LOC100760666 (Ubiquitin-conjugating enzyme E2 D3), Cricetulus griseus [G3IJ85]

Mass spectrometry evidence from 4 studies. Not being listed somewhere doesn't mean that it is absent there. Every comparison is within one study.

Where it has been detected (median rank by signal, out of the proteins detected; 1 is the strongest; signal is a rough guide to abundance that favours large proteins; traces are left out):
- CHO-K1GS cells	rank 890 of 4700 (1 study)
- CHO-K1 cells	rank 1000 of 4400 (3 studies, 880 to 1300)

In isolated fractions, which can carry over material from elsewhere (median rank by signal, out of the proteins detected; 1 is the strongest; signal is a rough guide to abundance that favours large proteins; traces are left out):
- CHO cells, culture medium	rank 280 of 1400 (1 study)